## Protein abundance in cultured primary mouse microglia (1 to 413 of 7034)

Primary microglia, the brain's resident macrophage-like immune cells, were taken from mouse brain and grown in culture before lysis. Culture removes the cells from brain signals and is known to make microglia grow, accumulate protein and adopt a more inflammatory state.

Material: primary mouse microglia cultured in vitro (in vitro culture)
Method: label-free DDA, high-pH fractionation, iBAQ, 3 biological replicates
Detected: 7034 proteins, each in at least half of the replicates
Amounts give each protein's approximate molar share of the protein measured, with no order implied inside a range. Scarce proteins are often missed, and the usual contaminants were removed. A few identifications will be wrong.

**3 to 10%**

| gene | protein name |
| --- | --- |
| Actb | Actin, cytoplasmic 1 |
| H2bc18 | Histone H2B type 2-B |
| H3c2/H3c1 | Histone H3.2 |
| H4c1 | Histone H4 |
| Hist1h2af/Hist1h2ap/Hist1h2ao/… | Histone H2A type 1-F |

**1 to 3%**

| gene | protein |
| --- | --- |
| Gapdh | Glyceraldehyde-3-phosphate dehydrogenase |
| H1-2 | Histone H1.2 |
| Prdx1 | Peroxiredoxin-1 |

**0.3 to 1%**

| gene | protein name |
| --- | --- |
| Acta2/Actg2 | Actin, aortic smooth muscle |
| Aldoa | Fructose-bisphosphate aldolase A |
| Arhgdia | Rho GDP-dissociation inhibitor 1 |
| Atp6v0c | V-type proton ATPase 16 kDa proteolipid subunit c |
| Cfl1 | Cofilin-1 |
| Cotl1 | Coactosin-like protein |
| Ctsb | Cathepsin B |
| Ctsd | Cathepsin D |
| Eef1a1 | Elongation factor 1-alpha 1 |
| Eno1 | Alpha-enolase |
| Fth1 | Ferritin heavy chain |
| H2az2/H2az1 | Histone H2A.V |
| Hexb | Beta-hexosaminidase subunit beta |
| Hspa5 | Endoplasmic reticulum chaperone BiP |
| Hspa8 | Heat shock cognate 71 kDa protein |
| Lcp1 | Plastin-2 |
| Ldha | L-lactate dehydrogenase A chain |
| Lgals3 | Galectin-3 |
| Msn | Moesin |
| Pfn1 | Profilin-1 |
| Pgam1 | Phosphoglycerate mutase 1 |
| Pgk1 | Phosphoglycerate kinase 1 |
| Pkm | Pyruvate kinase PKM |
| Ppia | Peptidyl-prolyl cis-trans isomerase A |
| Rps27a | Ubiquitin-ribosomal protein eS31 fusion protein |
| Taldo1 | Transaldolase |
| Tmsb4x | Thymosin beta-4 |
| Tuba1b | Tubulin alpha-1B chain |
| Tubb4b | Tubulin beta-4B chain |
| Vim | Vimentin |

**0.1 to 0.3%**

| gene name | name |
| --- | --- |
| Abhd12 | Lysophosphatidylserine lipase ABHD12 |
| Actr2 | Actin-related protein 2 |
| Actr3 | Actin-related protein 3 |
| Akr1a1 | Aldo-keto reductase family 1 member A1 |
| Aldh2 | Aldehyde dehydrogenase, mitochondrial |
| Anxa3 | Annexin A3 |
| Anxa5 | Annexin A5 |
| Arf1/Arf3 | ADP-ribosylation factor 1 |
| Arhgdib | Rho GDP-dissociation inhibitor 2 |
| Arpc1b | Actin-related protein 2/3 complex subunit 1B |
| Arpc2 | Actin-related protein 2/3 complex subunit 2 |
| Arpc4 | Actin-related protein 2/3 complex subunit 4 |
| Arpc5 | Actin-related protein 2/3 complex subunit 5 |
| Asah1 | Acid ceramidase |
| Atp5f1a | ATP synthase F(1) complex subunit alpha, mitochondrial |
| Atp5f1b | ATP synthase F(1) complex catalytic subunit beta, mitochondrial |
| Basp1 | Brain acid soluble protein 1 |
| Blvrb | Flavin reductase (NADPH) |
| Calr | Calreticulin |
| Cap1 | Adenylyl cyclase-associated protein 1 |
| Capg | Macrophage-capping protein |
| Capza2 | F-actin-capping protein subunit alpha-2 |
| Capzb | F-actin-capping protein subunit beta |
| Cd68 | Macrosialin |
| Ckb | Creatine kinase B-type |
| Clta | Clathrin light chain A |
| Cndp2 | Cytosolic non-specific dipeptidase |
| Coro1a | Coronin-1A |
| Cstb | Cystatin-B |
| Ctss | Cathepsin S |
| Ctsz | Cathepsin Z |
| Dpysl2 | Dihydropyrimidinase-related protein 2 |
| Eef2 | Elongation factor 2 |
| Efhd2 | EF-hand domain-containing protein D2 |
| Eif5a | Eukaryotic translation initiation factor 5A-1 |
| Esd | S-formylglutathione hydrolase |
| Fabp5 | Fatty acid-binding protein 5 |
| Ftl1 | Ferritin light chain 1 |
| Gdi2 | Rab GDP dissociation inhibitor beta |
| Gnai2 | Guanine nucleotide-binding protein G(i) subunit alpha-2 |
| Gpi | Glucose-6-phosphate isomerase |
| H1-0 | Histone H1.0 |
| H1-1 | Histone H1.1 |
| H1-4 | Histone H1.4 |
| H1-5 | Histone H1.5 |
| Hmgb1 | High mobility group protein B1 |
| Hmox1 | Heme oxygenase 1 |
| Hnrnpa2b1 | Heterogeneous nuclear ribonucleoproteins A2/B1 |
| Hsp90ab1 | Heat shock protein HSP 90-beta |
| Hsp90b1 | Endoplasmin |
| Irag2 | Inositol 1,4,5-triphosphate receptor associated 2 |
| Lasp1 | LIM and SH3 domain protein 1 |
| Ldhb | L-lactate dehydrogenase B chain |
| Lgals1 | Galectin-1 |
| Lyz2 | Lysozyme C-2 |
| Macroh2a1 | Core histone macro-H2A.1 |
| Mdh1 | Malate dehydrogenase, cytoplasmic |
| Mdh2 | Malate dehydrogenase, mitochondrial |
| Myh9 | Myosin-9 |
| Myl12a | Myosin, light chain 12A, regulatory, non-sarcomeric |
| Nme1 | Nucleoside diphosphate kinase A |
| Npc2 | NPC intracellular cholesterol transporter 2 |
| P4hb | Protein disulfide-isomerase |
| Pdia3 | Protein disulfide-isomerase A3 |
| Pgd | 6-phosphogluconate dehydrogenase, decarboxylating |
| Pnp | Purine nucleoside phosphorylase |
| Ppib | Peptidyl-prolyl cis-trans isomerase B |
| Prdx4 | Peroxiredoxin-4 |
| Prdx5 | Peroxiredoxin-5, mitochondrial |
| Prdx6 | Peroxiredoxin-6 |
| Psme1 | Proteasome activator complex subunit 1 |
| Rab7a | Ras-related protein Rab-7a |
| Rac1 | Ras-related C3 botulinum toxin substrate 1 |
| Ran | GTP-binding nuclear protein Ran |
| Rap1b | Ras-related protein Rap-1b |
| Rhoa | Transforming protein RhoA |
| Rpl10a | Large ribosomal subunit protein uL1 |
| Rpl14 | Large ribosomal subunit protein eL14 |
| Rpl22 | Large ribosomal subunit protein eL22 |
| Rpl23a | Large ribosomal subunit protein uL23 |
| Rpl26 | Large ribosomal subunit protein uL24 |
| Rpl27 | Large ribosomal subunit protein eL27 |
| Rpl35 | Large ribosomal subunit protein uL29 |
| Rpl38 | Large ribosomal subunit protein eL38 |
| Rpl6 | Large ribosomal subunit protein eL6 |
| Rpl7a | Large ribosomal subunit protein eL8 |
| Rplp0 | Large ribosomal subunit protein uL10 |
| Rps13 | Small ribosomal subunit protein uS15 |
| Rps14 | Small ribosomal subunit protein uS11 |
| Rps15a | Small ribosomal subunit protein uS8 |
| Rps16 | Small ribosomal subunit protein uS9 |
| Rps17 | Small ribosomal subunit protein eS17 |
| Rps18 | Small ribosomal subunit protein uS13 |
| Rps19 | Small ribosomal subunit protein eS19 |
| Rps20 | Small ribosomal subunit protein uS10 |
| Rps25 | Small ribosomal subunit protein eS25 |
| Rps3 | Small ribosomal subunit protein uS3 |
| Rps3a | Small ribosomal subunit protein eS1 |
| Rps4x | Small ribosomal subunit protein eS4 |
| Rps7 | Small ribosomal subunit protein eS7 |
| Slc25a5 | ADP/ATP translocase 2 |
| Sod1 | Superoxide dismutase [Cu-Zn] |
| Tkt | Transketolase |
| Tpd52 | Tumor protein D52 |
| Tpi1 | Triosephosphate isomerase |
| Tpm3 | Tropomyosin alpha-3 chain |
| Tubb5 | Tubulin beta-5 chain |
| Txn | Thioredoxin |
| Vdac2 | Non-selective voltage-gated ion channel VDAC2 |
| Wdr1 | WD repeat-containing protein 1 |
| Ywhae | 14-3-3 protein epsilon |
| Ywhah | 14-3-3 protein eta |
| Ywhaz | 14-3-3 protein zeta/delta |

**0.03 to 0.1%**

| gene | description |
| --- | --- |
| Acadl | Long-chain specific acyl-CoA dehydrogenase, mitochondrial |
| Aco2 | Aconitate hydratase, mitochondrial |
| Actg1 | Actin, cytoplasmic 2 |
| Actn1 | Alpha-actinin-1 |
| Actn4 | Alpha-actinin-4 |
| Aif1 | Allograft inflammatory factor 1 |
| Akr1b1 | Aldo-keto reductase family 1 member B1 |
| Alox5ap | Arachidonate 5-lipoxygenase-activating protein |
| Anp32a | Acidic leucine-rich nuclear phosphoprotein 32 family member A |
| Anxa2 | Annexin A2 |
| Anxa4 | Annexin A4 |
| Anxa6 | Annexin A6 |
| Apoe | Apolipoprotein E |
| Arl8a | ADP-ribosylation factor-like protein 8A |
| Arpc3 | Actin-related protein 2/3 complex subunit 3 |
| Ass1 | Argininosuccinate synthase |
| Atp5f1c | ATP synthase F(1) complex subunit gamma, mitochondrial |
| Atp5mf | ATP synthase F(0) complex subunit f, mitochondrial |
| Atp5mg | ATP synthase F(0) complex subunit g, mitochondrial |
| Atp5pd | ATP synthase peripheral stalk subunit d, mitochondrial |
| Atp5po | ATP synthase peripheral stalk subunit OSCP, mitochondrial |
| Atp6v1a | V-type proton ATPase catalytic subunit A |
| Atp6v1b2 | V-type proton ATPase subunit B, brain isoform |
| Atp6v1e1 | V-type proton ATPase subunit E 1 |
| Atp6v1g1 | V-type proton ATPase subunit G 1 |
| Bin1 | Myc box-dependent-interacting protein 1 |
| C1qb | Complement C1q subcomponent subunit B |
| C1qc | Complement C1q subcomponent subunit C |
| Cald1 | Caldesmon 1 |
| Calu | Calumenin |
| Canx | Calnexin |
| Capza1 | F-actin-capping protein subunit alpha-1 |
| Cat | Catalase |
| Cct2 | T-complex protein 1 subunit beta |
| Cct3 | T-complex protein 1 subunit gamma |
| Cct8 | T-complex protein 1 subunit theta |
| Cd14 | Monocyte differentiation antigen CD14 |
| Cd180 | CD180 antigen |
| Cd63 | CD63 antigen |
| Cd9 | CD9 antigen |
| Cdc42 | Cell division control protein 42 homolog |
| Clic1 | Chloride intracellular channel protein 1 |
| Cltc | Clathrin heavy chain 1 |
| Cmpk1 | UMP-CMP kinase |
| Coro1b | Coronin-1B |
| Coro1c | Coronin-1C |
| Cox4i1 | Cytochrome c oxidase subunit 4 isoform 1, mitochondrial |
| Cox6c | Cytochrome c oxidase subunit 6C |
| Creg1 | Protein CREG1 |
| Cs | Citrate synthase, mitochondrial |
| Ctsa | Lysosomal protective protein |
| Ctsh | Pro-cathepsin H |
| Cyb5r3 | NADH-cytochrome b5 reductase 3 |
| Cycs | Cytochrome c, somatic |
| Cyrib | CYFIP-related Rac1 interactor B |
| Ddost | Dolichyl-diphosphooligosaccharide--protein glycosyltransferase 48 kDa subunit |
| Ddx39b | Spliceosome RNA helicase Ddx39b |
| Dstn | Destrin |
| Eef1b | Elongation factor 1-beta |
| Eef1d | Elongation factor 1-delta |
| Eef1g | Elongation factor 1-gamma |
| Ehd4 | EH domain-containing protein 4 |
| Eif4a1 | Eukaryotic initiation factor 4A-I |
| Eif4a2 | Eukaryotic initiation factor 4A-II |
| Eif4a3 | Eukaryotic initiation factor 4A-III |
| Epb41l2 | Band 4.1-like protein 2 |
| Epdr1 | Mammalian ependymin-related protein 1 |
| Erp29 | Endoplasmic reticulum resident protein 29 |
| Etfb | Electron transfer flavoprotein subunit beta |
| Fau | Ubiquitin-like FUBI-ribosomal protein eS30 fusion protein |
| Fermt3 | Fermitin family homolog 3 |
| Fkbp1a | Peptidyl-prolyl cis-trans isomerase FKBP1A |
| Fkbp2 | Peptidyl-prolyl cis-trans isomerase FKBP2 |
| Flna | Filamin-A |
| Fscn1 | Fascin |
| G6pdx | Glucose-6-phosphate 1-dehydrogenase X |
| Gclm | Glutamate--cysteine ligase regulatory subunit |
| Glrx | Glutaredoxin-1 |
| Glud1 | Glutamate dehydrogenase 1, mitochondrial |
| Gnb1 | Guanine nucleotide-binding protein G(I)/G(S)/G(T) subunit beta-1 |
| Got1 | Aspartate aminotransferase, cytoplasmic |
| Got2 | Aspartate aminotransferase, mitochondrial |
| Gsn | Gelsolin |
| Gsta4 | Glutathione S-transferase A4 |
| Gsto1 | Glutathione S-transferase omega-1 |
| Gusb | Beta-glucuronidase |
| H1-3 | Histone H1.3 |
| H2-D1 | H-2 class I histocompatibility antigen, D-B alpha chain |
| Hcls1 | Hematopoietic lineage cell-specific protein |
| Hexa | Beta-hexosaminidase subunit alpha |
| Hist2h2aa1/H2ac20 | Histone H2A type 2-A |
| Hmga1 | High mobility group protein HMG-I/HMG-Y |
| Hmgn2 | Non-histone chromosomal protein HMG-17 |
| Hnrnpa1 | Heterogeneous nuclear ribonucleoprotein A1 |
| Hnrnpa3 | Heterogeneous nuclear ribonucleoprotein A3 |
| Hnrnpc | Heterogeneous nuclear ribonucleoproteins C1/C2 |
| Hnrnpd | Heterogeneous nuclear ribonucleoprotein D0 |
| Hnrnph1 | Heterogeneous nuclear ribonucleoprotein H |
| Hnrnpk | Heterogeneous nuclear ribonucleoprotein K |
| Hnrnpl | Heterogeneous nuclear ribonucleoprotein L |
| Hnrnpu | Heterogeneous nuclear ribonucleoprotein U |
| Hprt1 | Hypoxanthine-guanine phosphoribosyltransferase |
| Hsd17b12 | Very-long-chain 3-oxoacyl-CoA reductase |
| Hsp90aa1 | Heat shock protein HSP 90-alpha |
| Hspa9 | Stress-70 protein, mitochondrial |
| Hspd1 | 60 kDa heat shock protein, mitochondrial |
| Hspe1 | 10 kDa heat shock protein, mitochondrial |
| Idh1 | Isocitrate dehydrogenase [NADP] cytoplasmic |
| Idh2 | Isocitrate dehydrogenase [NADP], mitochondrial |
| Iqgap1 | Ras GTPase-activating-like protein IQGAP1 |
| Itgam | Integrin alpha-M |
| Itgb2 | Integrin beta-2 |
| Kctd12 | BTB/POZ domain-containing protein KCTD12 |
| Lamp1 | Lysosome-associated membrane glycoprotein 1 |
| Lamp2 | Lysosome-associated membrane glycoprotein 2 |
| Lmna | Prelamin-A/C |
| Lmnb1 | Lamin-B1 |
| Lrpap1 | Alpha-2-macroglobulin receptor-associated protein |
| Lrrc59 | Leucine-rich repeat-containing protein 59 |
| Mapk1 | Mitogen-activated protein kinase 1 |
| Mapk3 | Mitogen-activated protein kinase 3 |
| Marcks | Myristoylated alanine-rich C-kinase substrate |
| Mtco2 | Cytochrome c oxidase subunit 2 |
| Naca | Nascent polypeptide-associated complex subunit alpha |
| Nampt | Nicotinamide phosphoribosyltransferase |
| Ncl | Nucleolin |
| Nme2 | Nucleoside diphosphate kinase B |
| Npl | N-acetylneuraminate lyase |
| Npm1 | Nucleophosmin |
| Ostf1 | Osteoclast-stimulating factor 1 |
| Pabpc1 | Polyadenylate-binding protein 1 |
| Park7 | Parkinson disease protein 7 homolog |
| Pcbp1 | Poly(rC)-binding protein 1 |
| Pdia4 | Protein disulfide-isomerase A4 |
| Pdia6 | Protein disulfide-isomerase A6 |
| Pebp1 | Phosphatidylethanolamine-binding protein 1 |
| Pfkl | ATP-dependent 6-phosphofructokinase, liver type |
| Phb2 | Prohibitin-2 |
| Pitpna | Phosphatidylinositol transfer protein alpha isoform |
| Plek | Pleckstrin |
| Pon3 | Serum paraoxonase/lactonase 3 |
| Ppt1 | Palmitoyl-protein thioesterase 1 |
| Prdx2 | Peroxiredoxin-2 |
| Psat1 | Phosphoserine aminotransferase |
| Psma1 | Proteasome subunit alpha type-1 |
| Psma2 | Proteasome subunit alpha type-2 |
| Psma3 | Proteasome subunit alpha type-3 |
| Psma4 | Proteasome subunit alpha type-4 |
| Psma6 | Proteasome subunit alpha type-6 |
| Psma7 | Proteasome subunit alpha type-7 |
| Psmb1 | Proteasome subunit beta type-1 |
| Psmb3 | Proteasome subunit beta type-3 |
| Psmb4 | Proteasome subunit beta type-4 |
| Psme2 | Proteasome activator complex subunit 2 |
| Ptma | Prothymosin alpha |
| Ptms | Parathymosin |
| Ptpn6 | Tyrosine-protein phosphatase non-receptor type 6 |
| Rab11b | Ras-related protein Rab-11B |
| Rab14 | Ras-related protein Rab-14 |
| Rab1a | Ras-related protein Rab-1A |
| Rab2a | Ras-related protein Rab-2A |
| Rab5c | Ras-related protein Rab-5C |
| Rab6a | Ras-related protein Rab-6A |
| Rack1 | Small ribosomal subunit protein RACK1 |
| Ranbp1 | Ran-specific GTPase-activating protein |
| Rgs10 | Regulator of G-protein signaling 10 |
| Rhog | Rho-related GTP-binding protein RhoG |
| Rpl10/Rpl10l | Large ribosomal subunit protein uL16 |
| Rpl11 | Large ribosomal subunit protein uL5 |
| Rpl12 | Large ribosomal subunit protein uL11 |
| Rpl13 | Large ribosomal subunit protein eL13 |
| Rpl13a | Large ribosomal subunit protein uL13 |
| Rpl15 | Large ribosomal subunit protein eL15 |
| Rpl17 | Large ribosomal subunit protein uL22 |
| Rpl18 | Large ribosomal subunit protein eL18 |
| Rpl18a | Large ribosomal subunit protein eL20 |
| Rpl19 | Large ribosomal subunit protein eL19 |
| Rpl21 | Large ribosomal subunit protein eL21 |
| Rpl23 | Large ribosomal subunit protein uL14 |
| Rpl24 | Large ribosomal subunit protein eL24 |
| Rpl27a | Large ribosomal subunit protein uL15 |
| Rpl28 | Large ribosomal subunit protein eL28 |
| Rpl29 | Large ribosomal subunit protein eL29 |
| Rpl3 | Large ribosomal subunit protein uL3 |
| Rpl30 | Large ribosomal subunit protein eL30 |
| Rpl31 | Large ribosomal subunit protein eL31 |
| Rpl32 | Large ribosomal subunit protein eL32 |
| Rpl34 | Large ribosomal subunit protein eL34 |
| Rpl35a | Large ribosomal subunit protein eL33 |
| Rpl36 | Large ribosomal subunit protein eL36 |
| Rpl36a | Large ribosomal subunit protein eL42 |
| Rpl37a | Large ribosomal subunit protein eL43 |
| Rpl39 | Large ribosomal subunit protein eL39 |
| Rpl4 | Large ribosomal subunit protein uL4 |
| Rpl5 | Large ribosomal subunit protein uL18 |
| Rpl7 | Large ribosomal subunit protein uL30 |
| Rpl8 | Large ribosomal subunit protein uL2 |
| Rpl9 | Large ribosomal subunit protein uL6 |
| Rplp2 | Large ribosomal subunit protein P2 |
| Rpn1 | Dolichyl-diphosphooligosaccharide--protein glycosyltransferase subunit 1 |
| Rpn2 | Dolichyl-diphosphooligosaccharide--protein glycosyltransferase subunit 2 |
| Rps10 | Small ribosomal subunit protein eS10 |
| Rps11 | Small ribosomal subunit protein uS17 |
| Rps12 | Small ribosomal subunit protein eS12 |
| Rps15 | Small ribosomal subunit protein uS19 |
| Rps2 | Small ribosomal subunit protein uS5 |
| Rps21 | Small ribosomal subunit protein eS21 |
| Rps23 | Small ribosomal subunit protein uS12 |
| Rps24 | Small ribosomal subunit protein eS24 |
| Rps26 | Small ribosomal subunit protein eS26 |
| Rps27 | Small ribosomal subunit protein eS27 |
| Rps28 | Small ribosomal subunit protein eS28 |
| Rps29 | Small ribosomal subunit protein uS14 |
| Rps5 | Small ribosomal subunit protein uS7 |
| Rps6 | Small ribosomal subunit protein eS6 |
| Rps8 | Small ribosomal subunit protein eS8 |
| Rps9 | Small ribosomal subunit protein uS4 |
| Rpsa | Small ribosomal subunit protein uS2 |
| Rtn3 | Reticulon-3 |
| Set | Protein SET |
| Sfn | 14-3-3 protein sigma |
| Sfpq | Splicing factor, proline- and glutamine-rich |
| Sgpl1 | Sphingosine-1-phosphate lyase 1 |
| Sh3bgrl3 | SH3 domain-binding glutamic acid-rich-like protein 3 |
| Slc25a3 | Solute carrier family 25 member 3 |
| Slc3a2 | Amino acid transporter heavy chain SLC3A2 |
| Snrpd1 | Small nuclear ribonucleoprotein Sm D1 |
| Snrpd2 | Small nuclear ribonucleoprotein Sm D2 |
| Snrpd3 | Small nuclear ribonucleoprotein Sm D3 |
| Snrpe | Small nuclear ribonucleoprotein E |
| Snx3 | Sorting nexin-3 |
| Sod2 | Superoxide dismutase [Mn], mitochondrial |
| Srsf2 | Serine/arginine-rich splicing factor 2 |
| Srsf3 | Serine/arginine-rich splicing factor 3 |
| Ssr4 | Translocon-associated protein subunit delta |
| St13 | Hsc70-interacting protein |
| Sub1 | Activated RNA polymerase II transcriptional coactivator p15 |
| Sumo2 | Small ubiquitin-related modifier 2 |
| Tagln | Transgelin |
| Tagln2 | Transgelin-2 |
| Tln1 | Talin-1 |
| Tmed10 | Transmembrane emp24 domain-containing protein 10 |
| Tpm1 | Tropomyosin alpha-1 chain |
| Tpm4 | Tropomyosin alpha-4 chain |
| Tpp1 | Tripeptidyl-peptidase 1 |
| Tpt1 | Translationally-controlled tumor protein |
| Uba1 | Ubiquitin-like modifier-activating enzyme 1 |
| Ube2l3 | Ubiquitin-conjugating enzyme E2 L3 |
| Ube2v1 | Ubiquitin-conjugating enzyme E2 variant 1 |
| Ugt1a7 | UDP-glucuronosyltransferase 1A7 |
| Uqcrc2 | Cytochrome b-c1 complex subunit 2, mitochondrial |
| Vamp3 | Vesicle-associated membrane protein 3 |
| Vapa | Vesicle-associated membrane protein-associated protein A |
| Vat1 | Synaptic vesicle membrane protein VAT-1 homolog |
| Vcp | Transitional endoplasmic reticulum ATPase |
| Vdac1 | Non-selective voltage-gated ion channel VDAC1 |
| Vdac3 | Non-selective voltage-gated ion channel VDAC3 |
| Vps29 | Vacuolar protein sorting-associated protein 29 |
| Vta1 | Vacuolar protein sorting-associated protein VTA1 homolog |
| Ywhab | 14-3-3 protein beta/alpha |
| Ywhag | 14-3-3 protein gamma |
| Ywhaq | 14-3-3 protein theta |

Glycolytic enzymes such as Gapdh, enolase, pyruvate kinase, aldolase A, lactate dehydrogenase A, phosphoglycerate kinase and phosphoglycerate mutase rank high, as do lysosomal proteins cathepsin D, cathepsin B and beta-hexosaminidase. ER chaperones (BiP, calreticulin, PDIA3), vimentin and galectin-3 are also prominent, in keeping with actively growing, phagocytic cultured cells.